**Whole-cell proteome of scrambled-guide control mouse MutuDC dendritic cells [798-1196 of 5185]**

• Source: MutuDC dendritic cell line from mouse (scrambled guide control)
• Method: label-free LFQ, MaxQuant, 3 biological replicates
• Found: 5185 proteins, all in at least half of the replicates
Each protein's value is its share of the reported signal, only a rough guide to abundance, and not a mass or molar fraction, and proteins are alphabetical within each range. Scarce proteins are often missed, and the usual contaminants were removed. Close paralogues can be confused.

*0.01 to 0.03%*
• Abcf1 ATP-binding cassette sub-family F member 1
• Acaa2 3-ketoacyl-CoA thiolase, mitochondrial
• Acads Short-chain specific acyl-CoA dehydrogenase, mitochondrial
• Acat2 Acetyl-CoA acetyltransferase, cytosolic
• Aco1 Cytoplasmic aconitate hydratase
• Acox3 Peroxisomal acyl-coenzyme A oxidase 3
• Actl6a Actin-like protein 6A
• Adprh ADP-ribosylhydrolase ARH1
• Adrm1 Proteasomal ubiquitin receptor ADRM1
• Afg2a ATPase family gene 2 protein homolog A
• Ahcyl1 S-adenosylhomocysteine hydrolase-like protein 1
• Aif1 Allograft inflammatory factor 1
• Aifm1 Apoptosis-inducing factor 1, mitochondrial
• Aimp2 Aminoacyl tRNA synthase complex-interacting multifunctional protein 2
• Aip AH receptor-interacting protein
• Aldh16a1 Aldehyde dehydrogenase family 16 member A1
• Alox5ap Arachidonate 5-lipoxygenase-activating protein
• Ankfy1 Rabankyrin-5
• Anxa4 Annexin A4
• Ap1m1 AP-1 complex subunit mu-1
• Ap2a2 AP-2 complex subunit alpha-2
• Ap3b1 AP-3 complex subunit beta-1
• Apex1 DNA repair nuclease/redox regulator APEX1
• Apip Methylthioribulose-1-phosphate dehydratase
• Apobec3 DNA dC->dU-editing enzyme APOBEC-3
• Arf5 ADP-ribosylation factor 5
• Arhgap18 Rho GTPase-activating protein 18
• Arhgef1 Rho guanine nucleotide exchange factor 1
• Arhgef2 Rho guanine nucleotide exchange factor 2
• Arl6 ADP-ribosylation factor-like protein 6
• Arl8b ADP-ribosylation factor-like protein 8B
• Atg3 Ubiquitin-like-conjugating enzyme ATG3
• Atl3 Atlastin-3
• Atp13a1 Endoplasmic reticulum transmembrane helix translocase
• Atp5f1d ATP synthase F(1) complex subunit delta, mitochondrial
• Atp5me ATP synthase F(0) complex subunit e, mitochondrial
• Atp5mg ATP synthase F(0) complex subunit g, mitochondrial
• Atxn10 Ataxin-10
• Atxn2l Ataxin-2-like protein
• B2m Beta-2-microglobulin
• Basp1 Brain acid soluble protein 1
• Baz1a Bromodomain adjacent to zinc finger domain protein 1A
• Bcas2 Pre-mRNA-splicing factor SPF27
• Bclaf1 Bcl-2-associated transcription factor 1
• Bin2 Bridging integrator 2
• Btk Tyrosine-protein kinase BTK
• C1qbp Complement component 1 Q subcomponent-binding protein, mitochondrial
• Capn1 Calpain-1 catalytic subunit
• Capn2 Calpain-2 catalytic subunit
• Capns1 Calpain small subunit 1
• Cars1 Cysteine--tRNA ligase, cytoplasmic
• Casp3 Caspase-3
• Casp6 Caspase-6
• Casp8 Caspase-8
• Cbfb Core-binding factor subunit beta
• Cbl E3 ubiquitin-protein ligase CBL
• Ccar1 Cell division cycle and apoptosis regulator protein 1
• Cd180 CD180 antigen
• Cd2ap CD2-associated protein
• Cdc42bpb Serine/threonine-protein kinase MRCK beta
• Cdv3 Protein CDV3
• Celf2 CUGBP Elav-like family member 2
• Cfdp1 Craniofacial development protein 1
• Chmp4b Charged multivesicular body protein 4b
• Ciapin1 Anamorsin
• Clint1 Clathrin interactor 1
• Clip1 CAP-Gly domain-containing linker protein 1
• Cnbp CCHC-type zinc finger nucleic acid binding protein
• Cnpy3 Protein canopy homolog 3
• Cope Coatomer subunit epsilon
• Copg2 Coatomer subunit gamma-2
• Cops2 COP9 signalosome complex subunit 2
• Copz1 Coatomer subunit zeta-1
• Coro1b Coronin-1B
• Coro7 Coronin-7
• Cox6b1 Cytochrome c oxidase subunit 6B1
• Cox7a2 Cytochrome c oxidase subunit 7A2, mitochondrial
• Cpne3 Copine-3
• Cpsf6 Cleavage and polyadenylation specificity factor subunit 6
• Creld2 Protein disulfide isomerase Creld2
• Csk Tyrosine-protein kinase CSK
• Csnk2a1 Casein kinase II subunit alpha
• Csnk2a2 Casein kinase II subunit alpha'
• Csrp1 Cysteine and glycine-rich protein 1
• Cstf2 Cleavage stimulation factor subunit 2
• Ctnnd1 Catenin delta-1
• Ctsc Dipeptidyl peptidase 1
• Cyb5a Cytochrome b5
• Cyb5b Cytochrome b5 type B
• Cyfip1 Cytoplasmic FMR1-interacting protein 1
• Cyp51a1 Lanosterol 14-alpha demethylase
• Dazap1 DAZ-associated protein 1
• Dctn1 Dynactin subunit 1
• Dctn2 Dynactin subunit 2
• Ddx1 ATP-dependent RNA helicase DDX1
• Ddx18 ATP-dependent RNA helicase DDX18
• Dhrs1 Dehydrogenase/reductase SDR family member 1
• Dis3 Exosome complex exonuclease RRP44
• Dlat Dihydrolipoyllysine-residue acetyltransferase component of pyruvate dehydrogenase complex, mitochondrial
• Dnajb1 DnaJ homolog subfamily B member 1
• Dnajc2 DnaJ homolog subfamily C member 2
• Dnajc7 DnaJ homolog subfamily C member 7
• Dnajc8 DnaJ homolog subfamily C member 8
• Dnm1l Dynamin-1-like protein
• Dnpep Aspartyl aminopeptidase
• Dpp4 Dipeptidyl peptidase 4
• Dync1i2 Cytoplasmic dynein 1 intermediate chain 2
• Dync1li1 Cytoplasmic dynein 1 light intermediate chain 1
• Dynll1 Dynein light chain 1, cytoplasmic
• Ecpas Proteasome adapter and scaffold protein ECM29
• Ehbp1l1 EH domain-binding protein 1-like protein 1
• Ehd1 EH domain-containing protein 1
• Eif2a Eukaryotic translation initiation factor 2A
• Eif3j1/Eif3j2 Eukaryotic translation initiation factor 3 subunit J-A
• Eif4e Eukaryotic translation initiation factor 4E
• Elob Elongin-B
• Elovl1 Very long chain fatty acid elongase 1
• Eml4 Echinoderm microtubule-associated protein-like 4
• Eps15 Epidermal growth factor receptor substrate 15
• Eps8 Epidermal growth factor receptor kinase substrate 8
• Erlin2 Erlin-2
• Ero1b ERO1-like protein beta
• Erp44 Endoplasmic reticulum resident protein 44
• Faf2 FAS-associated factor 2
• Far1 Fatty acyl-CoA reductase 1
• Fgd2 FYVE, RhoGEF and PH domain-containing protein 2
• Fis1 Mitochondrial fission 1 protein
• Fkbp1a Peptidyl-prolyl cis-trans isomerase FKBP1A
• Fkbp3 Peptidyl-prolyl cis-trans isomerase FKBP3
• Fkbp8 Peptidyl-prolyl cis-trans isomerase FKBP8
• Fnbp1 Formin-binding protein 1
• Frg1 Protein FRG1
• G3bp2 Ras GTPase-activating protein-binding protein 2
• Gabarapl2 Gamma-aminobutyric acid receptor-associated protein-like 2
• Gatad2a Transcriptional repressor p66 alpha
• Gcat 2-amino-3-ketobutyrate coenzyme A ligase, mitochondrial
• Glod4 Glyoxalase domain-containing protein 4
• Glrx3 Glutaredoxin-3
• Gmds GDP-mannose 4,6 dehydratase
• Gnb1 Guanine nucleotide-binding protein G(I)/G(S)/G(T) subunit beta-1
• Gng5 Guanine nucleotide-binding protein G(I)/G(S)/G(O) subunit gamma-5
• Grb2 Growth factor receptor-bound protein 2
• Grpel1 GrpE protein homolog 1, mitochondrial
• Gtpbp4 GTP-binding protein 4
• Gusb Beta-glucuronidase
• H2-DMa Class II histocompatibility antigen, M alpha chain
• H2-DMb1 Class II histocompatibility antigen, M beta 1 chain
• H2-Eb1 H-2 class II histocompatibility antigen, E-B beta chain
• Hadhb Trifunctional enzyme subunit beta, mitochondrial
• Hat1 Histone acetyltransferase type B catalytic subunit
• Hdgf Hepatoma-derived growth factor
• Heatr3 HEAT repeat-containing protein 3
• Hexa Beta-hexosaminidase subunit alpha
• Hexb Beta-hexosaminidase subunit beta
• Hip1 Huntingtin-interacting protein 1
• Hmgn2 Non-histone chromosomal protein HMG-17
• Hnrnpdl Heterogeneous nuclear ribonucleoprotein D-like
• Hnrnpul1 Heterogeneous nuclear ribonucleoprotein U-like protein 1
• Hp1bp3 Heterochromatin protein 1-binding protein 3
• Hspa14 Heat shock 70 kDa protein 14
• Hspbp1 Hsp70-binding protein 1
• Huwe1 E3 ubiquitin-protein ligase HUWE1
• Iars2 Isoleucine--tRNA ligase, mitochondrial
• Ide Insulin-degrading enzyme
• Idh1 Isocitrate dehydrogenase [NADP] cytoplasmic
• Idh3a Isocitrate dehydrogenase [NAD] subunit alpha, mitochondrial
• Il1r2 Interleukin-1 receptor type 2
• Ilf2 Interleukin enhancer-binding factor 2
• Ilf3 Interleukin enhancer-binding factor 3
• Ilk Scaffold protein ILK
• Impa1 Inositol monophosphatase 1
• Ipo7 Importin-7
• Isoc1 Isochorismatase domain-containing protein 1
• Itch E3 ubiquitin-protein ligase Itchy
• Itpr1 Inositol 1,4,5-trisphosphate-gated calcium channel ITPR1
• Ivns1abp Influenza virus NS1A-binding protein homolog
• Kif11 Kinesin-like protein KIF11
• Klc1 Kinesin light chain 1
• Kpna4 Importin subunit alpha-3
• Lamtor1 Ragulator complex protein LAMTOR1
• Larp1 La-related protein 1
• Larp7 La-related protein 7
• Lims1 LIM and senescent cell antigen-like-containing domain protein 1
• Lman1 Protein ERGIC-53
• Lonp1 Lon protease homolog, mitochondrial
• Lpcat1 Lysophosphatidylcholine acyltransferase 1
• Lpxn Leupaxin
• Lrrc40 Leucine-rich repeat-containing protein 40
• Lrrfip1 Leucine-rich repeat flightless-interacting protein 1
• Lsm2 U6 snRNA-associated Sm-like protein LSm2
• Lta4h Leukotriene A-4 hydrolase
• Luc7l2 Putative RNA-binding protein Luc7-like 2
• Lyn Tyrosine-protein kinase Lyn
• M6pr Cation-dependent mannose-6-phosphate receptor
• Magoh/Magohb Protein mago nashi homolog
• Map1s Microtubule-associated protein 1S
• Mapk1 Mitogen-activated protein kinase 1
• Marcks Myristoylated alanine-rich C-kinase substrate
• Mat2a S-adenosylmethionine synthase isoform type-2
• Metap1 Methionine aminopeptidase 1
• Mlec Malectin
• Mmp9 Matrix metalloproteinase-9
• Mrpl12 Large ribosomal subunit protein bL12m
• Msh2 DNA mismatch repair protein Msh2
• Mta1 Metastasis-associated protein MTA1
• Mthfd1l Monofunctional C1-tetrahydrofolate synthase, mitochondrial
• Myg1 MYG1 exonuclease
• Myh14 Myosin-14
• Myl1/Myl3 Myosin light chain 1/3, skeletal muscle isoform
• Myo1c Unconventional myosin-Ic
• Myo1g Unconventional myosin-Ig
• Naa15 N-alpha-acetyltransferase 15, NatA auxiliary subunit
• Naa50 N-alpha-acetyltransferase 50
• Naga Alpha-N-acetylgalactosaminidase
• Napa Alpha-soluble NSF attachment protein
• Ncaph Condensin complex subunit 2
• Ncf1 Neutrophil cytosol factor 1
• Nckap1l Nck-associated protein 1-like
• Ndufa10 NADH dehydrogenase [ubiquinone] 1 alpha subcomplex subunit 10, mitochondrial
• Ndufa4 Cytochrome c oxidase subunit NDUFA4
• Ndufab1 Acyl carrier protein, mitochondrial
• Ndufs1 NADH-ubiquinone oxidoreductase 75 kDa subunit, mitochondrial
• Nf1 Neurofibromin
• Nfatc2 Nuclear factor of activated T-cells, cytoplasmic 2
• Nfkb1 Nuclear factor NF-kappa-B p105 subunit
• Nmt1 Glycylpeptide N-tetradecanoyltransferase 1
• Nnt NAD(P) transhydrogenase, mitochondrial
• Nop2 28S rRNA (cytosine-C(5))-methyltransferase
• Npepps Puromycin-sensitive aminopeptidase
• Npm3 Nucleoplasmin-3
• Nrdc Nardilysin
• Nsf Vesicle-fusing ATPase
• Nub1 NEDD8 ultimate buster 1
• Nucks1 Nuclear ubiquitous casein and cyclin-dependent kinase substrate 1
• Nudt21 Cleavage and polyadenylation specificity factor subunit 5
• Nup155 Nuclear pore complex protein Nup155
• Nup50 Nuclear pore complex protein Nup50
• Nup62 Nuclear pore glycoprotein p62
• Nup98 Nuclear pore complex protein Nup98-Nup96
• Nutf2 Nuclear transport factor 2
• Nvl Nuclear valosin-containing protein-like
• Nxf1 Nuclear RNA export factor 1
• Ogt UDP-N-acetylglucosamine--peptide N-acetylglucosaminyltransferase 110 kDa subunit
• Ola1 Obg-like ATPase 1
• Osbp Oxysterol-binding protein 1
• Pacsin2 Protein kinase C and casein kinase substrate in neurons protein 2
• Pafah1b1 Platelet-activating factor acetylhydrolase IB subunit beta
• Pafah1b3 Platelet-activating factor acetylhydrolase IB subunit alpha1
• Papola Poly(A) polymerase alpha
• Parp1 Poly [ADP-ribose] polymerase 1
• Pdcd11 Protein RRP5 homolog
• Pds5b Sister chromatid cohesion protein PDS5 homolog B
• Pfas Phosphoribosylformylglycinamidine synthase
• Pfkl ATP-dependent 6-phosphofructokinase, liver type
• Pi4k2a Phosphatidylinositol 4-kinase type 2-alpha
• Picalm Phosphatidylinositol-binding clathrin assembly protein
• Pitpnb Phosphatidylinositol transfer protein beta isoform
• Pitrm1 Presequence protease, mitochondrial
• Plaa Phospholipase A-2-activating protein
• Plek Pleckstrin
• Plpbp Pyridoxal phosphate homeostasis protein
• Poldip3 Polymerase delta-interacting protein 3
• Polr2a DNA-directed RNA polymerase II subunit RPB1
• Polr2b DNA-directed RNA polymerase II subunit RPB2
• Por NADPH--cytochrome P450 reductase
• Ppm1g Protein phosphatase 1G
• Ppp1r7 Protein phosphatase 1 regulatory subunit 7
• Ppp4r3a Serine/threonine-protein phosphatase 4 regulatory subunit 3A
• Ppt1 Palmitoyl-protein thioesterase 1
• Prdx3 Thioredoxin-dependent peroxide reductase, mitochondrial
• Prkar1a cAMP-dependent protein kinase type I-alpha regulatory subunit
• Prpf3 U4/U6 small nuclear ribonucleoprotein Prp3
• Prpf31 U4/U6 small nuclear ribonucleoprotein Prp31
• Prpf4 U4/U6 small nuclear ribonucleoprotein Prp4
• Prpf40a Pre-mRNA-processing factor 40 homolog A
• Prpf6 Pre-mRNA-processing factor 6
• Psmb7 Proteasome subunit beta type-7
• Psmb9 Proteasome subunit beta type-9
• Psmd14 26S proteasome non-ATPase regulatory subunit 14
• Psmd5 26S proteasome non-ATPase regulatory subunit 5
• Psmd8 26S proteasome non-ATPase regulatory subunit 8
• Pspc1 Paraspeckle component 1
• Ptbp3 Polypyrimidine tract-binding protein 3
• Ptpa Serine/threonine-protein phosphatase 2A activator
• Pycr2 Pyrroline-5-carboxylate reductase 2
• Rab2a Ras-related protein Rab-2A
• Rab32 Ras-related protein Rab-32
• Rab8a Ras-related protein Rab-8A
• Raver1 Ribonucleoprotein PTB-binding 1
• Rbbp4 Histone-binding protein RBBP4
• Rbm14 RNA-binding protein 14
• Rbm25 RNA-binding protein 25
• Rbpj Recombining binding protein suppressor of hairless
• Rcc1 Regulator of chromosome condensation
• Rdh11 Retinol dehydrogenase 11
• Rdx Radixin
• Reep5 Receptor expression-enhancing protein 5
• Rfc2 Replication factor C subunit 2
• Rgs14 Regulator of G-protein signaling 14
• Rpa2 Replication protein A 32 kDa subunit
• Rpa3 Replication protein A 14 kDa subunit
• Rpl35a Large ribosomal subunit protein eL33
• Rpl36 Large ribosomal subunit protein eL36
• Rprd1b Regulation of nuclear pre-mRNA domain-containing protein 1B
• Rps6ka3 Ribosomal protein S6 kinase alpha-3
• Rsl1d1 Ribosomal L1 domain-containing protein 1
• Rsu1 Ras suppressor protein 1
• Rtcb RNA-splicing ligase RtcB homolog
• RTRAF RNA transcription, translation and transport factor protein
• Rufy1 RUN and FYVE domain-containing protein 1
• Sar1a Small COPII coat GTPase SAR1A
• Sar1b Small COPII coat GTPase SAR1B
• Sart1 U4/U6.U5 tri-snRNP-associated protein 1
• Sart3 Spliceosome associated factor 3, U4/U6 recycling protein
• Scfd1 Sec1 family domain-containing protein 1
• Scp2 Sterol carrier protein 2
• Sec13 Protein SEC13 homolog
• Sephs1 Selenide, water dikinase 1
• Septin11 Septin-11
• Septin6 Septin-6
• Setd3 Actin-histidine N-methyltransferase
• Sf3a3 Splicing factor 3A subunit 3
• Sf3b4 Splicing factor 3B subunit 4
• Sgpl1 Sphingosine-1-phosphate lyase 1
• Sh3bgrl Adapter Sh3bgrl
• Slc25a10 Mitochondrial dicarboxylate carrier
• Smarca4 SWI/SNF-related matrix-associated actin-dependent regulator of chromatin subfamily A member 4
• Snrpa U1 small nuclear ribonucleoprotein A
• Snrpa1 U2 small nuclear ribonucleoprotein A'
• Snrpb/Snrpn Small nuclear ribonucleoprotein-associated protein B
• Snrpc U1 small nuclear ribonucleoprotein C
• Snrpd2 Small nuclear ribonucleoprotein Sm D2
• Snrpg Small nuclear ribonucleoprotein G
• Snw1 SNW domain-containing protein 1
• Snx1 Sorting nexin-1
• Snx3 Sorting nexin-3
• Snx9 Sorting nexin-9
• Soat1 Sterol O-acyltransferase 1
• Sod2 Superoxide dismutase [Mn], mitochondrial
• Sptbn1 Spectrin beta chain, non-erythrocytic 1
• Srm Spermidine synthase
• Srp54 Signal recognition particle subunit SRP54
• Srrm1 Serine/arginine repetitive matrix protein 1
• Srsf2 Serine/arginine-rich splicing factor 2
• Srsf5 Serine/arginine-rich splicing factor 5
• Ssr1 Translocon-associated protein subunit alpha
• Stoml2 Stomatin-like protein 2, mitochondrial
• Stx7 Syntaxin-7
• Sub1 Activated RNA polymerase II transcriptional coactivator p15
• Sucla2 Succinate--CoA ligase [ADP-forming] subunit beta, mitochondrial
• Supt5h Transcription elongation factor SPT5
• Supt6h Transcription elongation factor SPT6
• Sympk Symplekin
• Tbcb Tubulin-folding cofactor B
• Tcerg1 Transcription elongation regulator 1
• Tcof1 Treacle protein
• Tecr Very-long-chain enoyl-CoA reductase
• Thoc2 THO complex subunit 2
• Timm13 Mitochondrial import inner membrane translocase subunit Tim13
• Tlr12 Toll-like receptor 12
• Tmod3 Tropomodulin-3
• Tmx1 Thioredoxin-related transmembrane protein 1
• Tomm34 Mitochondrial import receptor subunit TOM34
• Top2b DNA topoisomerase 2-beta
• Tpd52l2 Tumor protein D54
• Trap1 Heat shock protein 75 kDa, mitochondrial
• Trip12 E3 ubiquitin-protein ligase TRIP12
• Tsnax Translin-associated protein X
• Ttll12 Tubulin--tyrosine ligase-like protein 12
• Tubb2a Tubulin beta-2A chain
• Txndc17 Thioredoxin domain-containing protein 17
• Txnrd1 Thioredoxin reductase 1, cytoplasmic
• Tyms Thymidylate synthase
• U2surp U2 snRNP-associated SURP motif-containing protein
• Uba2 SUMO-activating enzyme subunit 2
• Ube2c Ubiquitin-conjugating enzyme E2 C
• Ube2i SUMO-conjugating enzyme UBC9
• Ube2v1 Ubiquitin-conjugating enzyme E2 variant 1
• Ubqln1 Ubiquilin-1
• Ubr4 E3 ubiquitin-protein ligase UBR4
• Uchl5 Ubiquitin carboxyl-terminal hydrolase isozyme L5
• Uhrf1 E3 ubiquitin-protein ligase UHRF1
• Umps Uridine 5'-monophosphate synthase
• Unc93b1 Protein unc-93 homolog B1
• Uqcrfs1 Cytochrome b-c1 complex subunit Rieske, mitochondrial
• Usp10 Ubiquitin carboxyl-terminal hydrolase 10
• Usp14 Ubiquitin carboxyl-terminal hydrolase 14
• Usp4 Ubiquitin carboxyl-terminal hydrolase 4
• Usp7 Ubiquitin carboxyl-terminal hydrolase 7
• Usp9x Ubiquitin carboxyl-terminal hydrolase 9X
• Vac14 Protein VAC14 homolog
• Vapa Vesicle-associated membrane protein-associated protein A
• Vps26a Vacuolar protein sorting-associated protein 26A
• Vps4b Vacuolar protein sorting-associated protein 4B
• Vta1 Vacuolar protein sorting-associated protein VTA1 homolog
• Wdhd1 WD repeat and HMG-box DNA-binding protein 1
• Xab2 Pre-mRNA-splicing factor SYF1
• Ythdf2 YTH domain-containing family protein 2
• Zyx Zyxin